== BROX (BRO1 domain-containing protein BROX), Homo sapiens [Q5VW32] (entries 1 to 280 of 841) ==

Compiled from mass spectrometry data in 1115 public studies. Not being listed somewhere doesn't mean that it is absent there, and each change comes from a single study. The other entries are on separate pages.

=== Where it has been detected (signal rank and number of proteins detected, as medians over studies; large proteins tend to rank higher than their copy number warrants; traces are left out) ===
LNCaP AI cells — no. 540 of 6700 (1 study)
reticulocytes — no. 280 of 1200 (1 study)
LGG275 astrocytoma cells — no. 650 of 5300 (1 study)
red blood cells — no. 250 of 800 (4 studies, 230 to 290)
H441 cells — no. 820 of 7700 (2 studies, 740 to 900)
tear fluid — no. 600 of 2700 (6 studies, 550 to 830)
prostate tumor orthograft (Homo sapiens with Mus musculus) — no. 630 of 3000 (1 study)
urine — no. 420 of 1200 (10 studies, middle half 320 to 480)
colon goblet cells — no. 1100 of 6800 (1 study)
NCI-H660 cells — no. 1300 of 9500 (1 study)
T-ALL cells — no. 1200 of 7500 (1 study)
blood — no. 370 of 710 (3 studies, 270 to 430)
bone marrow reticulocytes — no. 590 of 1700 (1 study)
TT cells — no. 1300 of 8100 (1 study)
platelets — no. 850 of 3500 (5 studies, 720 to 1800)
transplanted colon organoids — no. 980 of 4700 (1 study)
GSC456 glioblastoma stem cells — no. 1200 of 7000 (1 study)
iPSC-derived microglia — no. 1200 of 6500 (3 studies, 530 to 1200)
NCI-H929 cells — no. 1400 of 8500 (1 study)
mammary epithelial and breast cancer cell lines — no. 970 of 4300 (1 study)
low-grade serous ovarian cancer cells — no. 880 of 3400 (1 study)
prostate cancer organoids — no. 1300 of 7100 (1 study)
skin organoid epidermis — no. 1300 of 7100 (1 study)
endometrium — no. 970 of 4000 (1 study)
intrahepatic cholangiocarcinoma cell lines — no. 800 of 2700 (1 study)
medulla oblongata — no. 860 of 2900 (1 study)
LS180 cells — no. 1700 of 11000 (1 study)
THP-1 macrophages — no. 1100 of 4800 (9 studies, middle half 920 to 1300)
OCI-AML2 cells — no. 1200 of 5200 (2 studies, 1100 to 1300)
SH-SY5Y cells — no. 1400 of 7300 (14 studies, middle half 1200 to 1800)
differentiated neural progenitor cells — no. 1300 of 5900 (1 study)
UPMD2 cells — no. 950 of 3200 (1 study)
urothelial cells — no. 1500 of 7500 (1 study)
urothelial cells (Homo sapiens with BK polyomavirus) — no. 1500 of 7500 (1 study)
OECM-1 cells — no. 1400 of 6700 (1 study)
intestinal epithelial cell monolayers — no. 1300 of 5500 (1 study)
parietal cortex — no. 1000 of 3700 (1 study)
BxPC-3 cells — no. 1000 of 3300 (3 studies, 1000 to 1400)
temporal lobe — no. 1100 of 3800 (1 study)
Merkel cell carcinoma xenograft tumor (Homo sapiens with Mus musculus) — no. 1800 of 11000 (1 study)
KM12SM cells — no. 1400 of 6700 (1 study)
OE19 cells — no. 1000 of 3200 (1 study)
NB1 cells — no. 1600 of 8300 (2 studies, 1300 to 2000)
THP-1 cells — no. 1300 of 5000 (16 studies, middle half 1000 to 1800)
renal proximal tubular epithelial cells (Homo sapiens with BK polyomavirus) — no. 1600 of 7500 (1 study)
SKM-1 cells — no. 1400 of 6000 (1 study)
HCC1937 cells — no. 1100 of 4100 (1 study)
KM12C cells — no. 1500 of 6800 (1 study)
KURAMOCHI cells — no. 1300 of 5100 (1 study)
LNCaP cells — no. 1300 of 5000 (8 studies, middle half 980 to 1400)
PC-3 cells — no. 1500 of 6400 (9 studies, middle half 1200 to 1700)
Panc 10.05 cells — no. 1400 of 5500 (1 study)
HFF-1 cells — no. 1400 of 5400 (3 studies, 1200 to 2400)
colorectal adenoma — no. 1300 of 5200 (2 studies, 1300 to 1400)
trophectoderm-like cells — no. 1700 of 8600 (1 study)
AsPC-1 cells — no. 1200 of 4000 (3 studies, 1100 to 2300)
COR-L24 cells — no. 1700 of 8500 (1 study)
patient-derived tumoroids — no. 1500 of 6600 (1 study)
renal proximal tubular epithelial cells — no. 1600 of 7500 (1 study)
T47D cells — no. 1200 of 4300 (8 studies, middle half 1100 to 1300)
MEG-01 cells — no. 1600 of 7300 (2 studies)
tonsil — no. 1300 of 5000 (1 study)
OPM-2 cells — no. 1700 of 8100 (1 study)
tumor — no. 1500 of 6200 (1 study)
colon organoids — no. 1400 of 5400 (2 studies, 1300 to 1500)
urothelial tumor cells — no. 1200 of 3700 (1 study)
MV4-11 cells — no. 1500 of 6300 (6 studies, 1100 to 2500)
MCF7 and T47D cells — no. 1700 of 7400 (1 study)
Ewing sarcoma xenograft tumors (Homo sapiens with Mus musculus) — no. 1400 of 5600 (1 study)
retinal pigment epithelium — no. 1600 of 7100 (1 study)
T24 cells — no. 1700 of 7700 (2 studies, 1300 to 2100)
pancreatic neuroendocrine neoplasm — no. 1600 of 7000 (1 study)
articular chondrocytes — no. 1700 of 7200 (1 study)
92-1 cells — no. 1100 of 2900 (1 study)
SCaBER cells — no. 1400 of 5400 (1 study)
H1792 cells — no. 1100 of 2900 (1 study)
VCaP cells — no. 1600 of 6300 (2 studies, 1400 to 1800)
testis — no. 1500 of 5700 (1 study)
sputum — no. 1000 of 2600 (1 study)
MOLM-13 cells — no. 1700 of 7600 (2 studies, 1500 to 2000)
intestinal organoid monolayers (Homo sapiens with microbial community) — no. 1600 of 6300 (1 study)
colon cancer cells — no. 1600 of 6100 (1 study)
A375R cells — no. 1500 of 5600 (1 study)
SNU-423 cells — no. 1700 of 6600 (1 study)
LM3 cells — no. 1500 of 5300 (1 study)
JJN-3 cells — no. 1900 of 8400 (1 study)
DAOY cells — no. 1600 of 5900 (2 studies, 960 to 2200)
HaCaT cells (Homo sapiens with Human alphaherpesvirus 1) — no. 1600 of 5800 (1 study)
tear fluid and conjunctival cells — no. 690 of 1100 (1 study)
A549 cells (Homo sapiens with Influenza A virus) — no. 1700 of 7100 (4 studies, 870 to 5500)
MNT-1 cells — no. 1600 of 5800 (2 studies, 870 to 2300)
DU145 cells — no. 1700 of 6200 (2 studies, 1400 to 1900)
CD4+CCR6+ T cells — no. 1500 of 5000 (1 study)
ovarian carcinoma — no. 1400 of 4400 (1 study)
HaCaT cells — no. 1300 of 3900 (7 studies, 790 to 2200)
iPSC-derived neural cells — no. 1900 of 8300 (1 study)
pancreatic tumor — no. 1500 of 5100 (4 studies, 1400 to 1900)
pancreatic ductal adenocarcinoma xenograft (Homo sapiens with Mus musculus) — no. 1100 of 2800 (1 study)
lymphoma cell lines — no. 2000 of 9100 (1 study)
dorsolateral prefrontal cortex — no. 1100 of 2800 (1 study)
glioma stem cells — no. 2000 of 8500 (2 studies, 1900 to 2100)
HT-29 cells — no. 1900 of 7500 (5 studies, 820 to 3300)
KM12L4a cells — no. 1600 of 5600 (1 study)
Ramos cells — no. 1600 of 5500 (4 studies, 1200 to 2900)
K562 cells — no. 1700 of 6000 (22 studies, middle half 1300 to 2400)
CD34+ hematopoietic stem/progenitor cells — no. 1800 of 7000 (1 study)
ovarian tumor — no. 1900 of 7300 (3 studies, 1400 to 2100)
A549 cells (Homo sapiens with Influenza B virus) — no. 1600 of 5300 (1 study)
HFFF-TERT fibroblasts (Homo sapiens with human cytomegalovirus) — no. 1700 of 5800 (1 study)
WPMY-1 cells — no. 1200 of 3100 (1 study)
urothelial tumoroids — no. 1400 of 3800 (1 study)
Calu-3 cells (Homo sapiens with Severe acute respiratory syndrome coronavirus 2) — no. 1900 of 7400 (4 studies, 940 to 2800)
cerebellum — no. 1300 of 3700 (5 studies, 1200 to 2300)
glioblastoma tumor — no. 1200 of 3100 (1 study)
WM239A cells — no. 1900 of 7200 (1 study)
infected red blood cells (Plasmodium falciparum with Homo sapiens) — no. 960 of 1900 (1 study)
bone marrow mesenchymal progenitor cells — no. 1300 of 3500 (1 study)
white matter — no. 1300 of 3600 (3 studies, 1300 to 2400)
gingival fibroblasts (Homo sapiens with Human alphaherpesvirus 1) — no. 1600 of 5200 (1 study)
thrombus — no. 930 of 1800 (2 studies, 590 to 1300)
cerebral organoids — no. 1700 of 6100 (7 studies, 840 to 3300)
bone marrow stromal stem cells — no. 1400 of 3700 (1 study)
neutrophils — no. 1200 of 2900 (5 studies, 510 to 1400)
AGS cells — no. 1600 of 5300 (3 studies, 1200 to 1700)
neuroblastoma cells — no. 1400 of 3800 (1 study)
CaOV3 cells — no. 1600 of 5000 (1 study)
RT-112 cells — no. 1100 of 2600 (2 studies, 1100 to 1200)
EGI-1 cells — no. 1700 of 5800 (1 study)
enteroids — no. 1800 of 6300 (1 study)
BT-20 cells — no. 1700 of 6000 (2 studies, 1200 to 2300)
hTERT RPE-1 cells — no. 2000 of 7800 (2 studies, 1500 to 2500)
Flp-In 293 cells — no. 2000 of 7700 (1 study)
blood neutrophils — no. 1400 of 3800 (9 studies, middle half 1100 to 1500)
MCF10A cells — no. 1500 of 4500 (10 studies, middle half 1300 to 1900)
uterine fluid — no. 1100 of 2400 (1 study)
SK-N-BE(2) cells — no. 1800 of 6600 (2 studies, 1200 to 2500)
A549 cells — no. 1800 of 6300 (27 studies, middle half 1500 to 2300)
SW1463 cells — no. 2100 of 8600 (1 study)
nasal epithelium ALI culture — no. 1500 of 4300 (1 study)
BT-474 cells — no. 1800 of 5800 (4 studies, 1200 to 2500)
choroid plexus organoids — no. 1800 of 6300 (1 study)
monocytes (Homo sapiens with Zika virus) — no. 1200 of 2800 (1 study)
monocytes — no. 1300 of 2900 (4 studies, 1200 to 1600)
MFM223 and MDA-MB-231 cells — no. 1900 of 6900 (1 study)
cerebral cortex — no. 1800 of 5600 (3 studies, 1700 to 2200)
kidney tubular epithelial cells — no. 2200 of 9200 (1 study)
neural stem cells — no. 2100 of 8400 (2 studies, 1600 to 2700)
lung tumor — no. 1600 of 4700 (5 studies, 1100 to 2300)
iPSC-derived neuronal cells — no. 2100 of 7600 (1 study)
blood platelets — no. 1200 of 2600 (4 studies, 1000 to 1600)
organotypic epidermis — no. 1900 of 6700 (1 study)
anterior lens capsule — no. 1700 of 5500 (1 study)
breast tumor — no. 1500 of 4100 (7 studies, 910 to 2700)
OCI-Ly1 cells — no. 2100 of 7900 (1 study)
PSN1 cells — no. 2200 of 8900 (1 study)
microglia — no. 2000 of 7200 (1 study)
mammary xenograft tumor (Homo sapiens with Mus musculus) — no. 2200 of 8100 (1 study)
amniotic fluid — no. 1000 of 1700 (2 studies, 920 to 1100)
glioblastoma cells — no. 1600 of 4700 (4 studies, 1200 to 2300)
jejunal enterocytes — no. 1900 of 6200 (1 study)
22Rv1 cells — no. 1700 of 5200 (7 studies, 830 to 2900)
RPMI-8226 cells — no. 1900 of 6200 (2 studies, 1500 to 2300)
memory T cells — no. 1800 of 5500 (1 study)
HFFF2 cells — no. 2000 of 6700 (1 study)
BT-549 cells — no. 2000 of 7000 (3 studies, 1800 to 2100)
low-grade serous ovarian carcinoma cell lines — no. 1800 of 5500 (1 study)
H1299 cells — no. 2100 of 7300 (3 studies, 1800 to 2600)
gastric tumor tissue — no. 930 of 1500 (1 study)
brainstem — no. 1500 of 4000 (1 study)
KG-1 cells — no. 1900 of 6000 (1 study)
3D bone model — no. 1400 of 3300 (1 study)
nasal epithelium ALI culture (Homo sapiens with Severe acute respiratory syndrome coronavirus 2) — no. 1600 of 4300 (1 study)
SK-MEL-28 cells — no. 2500 of 11000 (1 study)
HPAF-II cells — no. 1400 of 3400 (2 studies, 950 to 1900)
pancreatic tumor epithelium — no. 1400 of 3200 (1 study)
epidermis — no. 1200 of 2200 (2 studies, 1100 to 1300)
brain — no. 1700 of 4700 (5 studies, 690 to 2300)
HK-2 cells — no. 1700 of 4600 (2 studies, 1500 to 1800)
SIG-M5 cells — no. 1900 of 5800 (1 study)
carotid artery — no. 1100 of 2200 (1 study)
A375 cells — no. 1900 of 6000 (13 studies, middle half 1800 to 2300)
OCI-AML5 cells — no. 1900 of 5900 (1 study)
bile — no. 1100 of 2000 (2 studies)
semen — no. 1000 of 1800 (1 study)
cancer-associated fibroblasts — no. 2000 of 6700 (2 studies, 1600 to 2500)
QH cells — no. 1500 of 3500 (1 study)
mature monocyte-derived dendritic cells — no. 1500 of 3800 (1 study)
monocyte-derived mature dendritic cells (Homo sapiens with Human alphaherpesvirus 2) — no. 1500 of 3900 (1 study)
OVSAHO cells — no. 1800 of 5000 (1 study)
K029A cells — no. 2000 of 6600 (1 study)
differentiated SH-SY5Y cells — no. 910 of 1300 (1 study)
NIH:OVCAR-3 cells — no. 1700 of 4900 (1 study)
pleura — no. 1900 of 5500 (1 study)
H4 neuroglioma cells — no. 1500 of 3500 (1 study)
endothelial colony forming cells — no. 2300 of 8300 (1 study)
JHOC-5 cells — no. 2100 of 6900 (2 studies, 1900 to 2300)
SiHa cells (Homo sapiens with Human papillomavirus type 16) — no. 1600 of 3900 (1 study)
KM12 cells — no. 1900 of 5500 (2 studies, 1800 to 1900)
NCI-H1975 cells — no. 1900 of 5500 (2 studies, 1600 to 2200)
prostate — no. 1700 of 4700 (2 studies, 1500 to 1900)
U251 cells — no. 1900 of 5400 (3 studies, 1600 to 2000)
telencephalic organoids — no. 1900 of 5900 (1 study)
Ishikawa cells — no. 1800 of 5400 (2 studies, 1800 to 1900)
jejunal mucosa — no. 2000 of 6400 (1 study)
dermal fibroblasts — no. 1900 of 5800 (7 studies, 1300 to 2400)
A2780 cells — no. 2200 of 7300 (3 studies, 2100 to 2600)
A549-ACE2 cells (Homo sapiens with Severe acute respiratory syndrome coronavirus 2) — no. 1900 of 5700 (3 studies, 1600 to 2400)
naive T cells — no. 1900 of 5400 (1 study)
thyroid — no. 1200 of 2200 (1 study)
U-87 MG cells — no. 1800 of 5200 (4 studies, 1500 to 2900)
skeletal muscle myotubes — no. 1500 of 3400 (2 studies)
bile duct — no. 1700 of 4600 (1 study)
mesangial cells — no. 2100 of 6800 (1 study)
liver metastasis — no. 2200 of 7000 (1 study)
OCI-AML3 cells — no. 1700 of 4300 (3 studies, 1100 to 2200)
CD4+ CAR-T cells — no. 1800 of 5100 (1 study)
MM.1S cells — no. 1900 of 5600 (8 studies, middle half 1500 to 2300)
occipital cortex — no. 1600 of 3800 (1 study)
adrenal gland — no. 2100 of 6300 (3 studies, 1100 to 4000)
PNT1A cells — no. 1900 of 5300 (1 study)
U2OS cells — no. 2000 of 5900 (16 studies, middle half 1900 to 3000)
gingival crevicular fluid (Homo sapiens with microbial community) — no. 1300 of 2500 (1 study)
colorectal cancer organoids — no. 2100 of 6200 (3 studies, 1300 to 2600)
leukemic stem/progenitor cells — no. 2300 of 7800 (1 study)
Capan-2 cells — no. 1600 of 3700 (2 studies, 1100 to 2100)
U937 cells — no. 1900 of 5400 (6 studies, 720 to 2900)
T cells — no. 1700 of 4000 (3 studies, 1600 to 2700)
bronchoalveolar lavage fluid — no. 1500 of 3200 (2 studies, 950 to 2000)
SEM cells — no. 2400 of 8100 (1 study)
cortical organoids — no. 1800 of 4900 (4 studies, 1400 to 2600)
hCMEC/D3 cells — no. 2000 of 5500 (2 studies, 1200 to 2700)
iPSC-derived astrocytes (Homo sapiens with JC polyomavirus) — no. 2300 of 7600 (1 study)
A549-ACE2 cells — no. 2000 of 5700 (3 studies, 1700 to 2300)
colorectal tumor — no. 1900 of 5100 (4 studies, 1400 to 2700)
SK-BR-3 cells — no. 2000 of 5600 (3 studies, 2000 to 2400)
macrophages — no. 1700 of 3900 (1 study)
prostate cancer cells — no. 2400 of 8400 (2 studies, 1100 to 3700)
olfactory bulb — no. 1500 of 3300 (1 study)
T-REx-293 cells — no. 2200 of 7100 (2 studies)
small airway — no. 1400 of 2600 (1 study)
melanoma — no. 2300 of 7300 (3 studies, 1500 to 3100)
heart left ventricle — no. 2200 of 6800 (2 studies, 2100 to 2300)
LPS141 cells — no. 2200 of 6600 (1 study)
MEL202 R625G-DEG cells — no. 2400 of 7900 (1 study)
epidermal keratinocytes — no. 1600 of 3400 (2 studies, 1500 to 1600)
monocyte-derived macrophages — no. 2000 of 5700 (7 studies, 1400 to 4500)
RS4;11 cells — no. 2100 of 5800 (1 study)
bronchial epithelial cells (Homo sapiens with Severe acute respiratory syndrome coronavirus 2) — no. 2000 of 5400 (1 study)
SK-MEL-2 cells — no. 2200 of 6600 (1 study)
monocyte-derived mature dendritic cells — no. 1700 of 3900 (1 study)
A-498 cells — no. 2000 of 5300 (2 studies)
teratoma — no. 1600 of 3400 (1 study)
A431 cells — no. 2400 of 7900 (3 studies, 1300 to 4100)
temporal cortex — no. 1900 of 4800 (2 studies, 1700 to 2100)
SaOS-2 cells — no. 2000 of 5400 (2 studies, 1700 to 2300)
THP-1 cells (Homo sapiens with Mycobacterium marinum) — no. 1500 of 3100 (1 study)
mature monocyte-derived dendritic cells (Homo sapiens with human herpesvirus 2) — no. 1700 of 3800 (1 study)
aortic valve — no. 1700 of 3800 (1 study)
ARPE-19 cells — no. 2200 of 6600 (2 studies, 2100 to 2400)
thymus — no. 1500 of 3100 (1 study)
mature monocyte-derived dendritic cells (Homo sapiens with human herpesvirus 1) — no. 1700 of 3800 (1 study)
mesenchymal stem cells — no. 2300 of 6900 (2 studies, 1500 to 3100)
substantia nigra — no. 1900 of 5000 (2 studies, 1500 to 2400)
SKOV3-IP1 cells — no. 2200 of 6300 (1 study)
HMC3 cells — no. 2500 of 8100 (2 studies, 1700 to 3200)
HEK293 cells — no. 2200 of 6200 (40 studies, middle half 1800 to 2800)
cervical squamous cell carcinoma cells — no. 2200 of 6300 (1 study)
SCC13 cells — no. 1800 of 4400 (1 study)
monocyte-derived mature dendritic cells (Homo sapiens with Human alphaherpesvirus 1) — no. 1700 of 3900 (1 study)
umbilical vein endothelial cells — no. 2100 of 5900 (3 studies, 1500 to 2900)
Hep3B2.1-7 cells — no. 2200 of 6600 (1 study)
cartilage chondrocytes — no. 1500 of 3100 (1 study)
esophagus — no. 2100 of 5800 (3 studies, 1600 to 2400)
synovial membrane — no. 2300 of 7000 (1 study)
AC16 cells — no. 2200 of 6500 (2 studies, 1400 to 3100)
peripheral blood leukocytes — no. 1800 of 4100 (1 study)
chronic lymphocytic leukemia cells — no. 1700 of 3800 (3 studies, 860 to 2300)
SW620 cells — no. 2300 of 6500 (5 studies, 1600 to 2700)
H460 cells — no. 2300 of 6500 (1 study)
LM2 cells — no. 2400 of 7400 (1 study)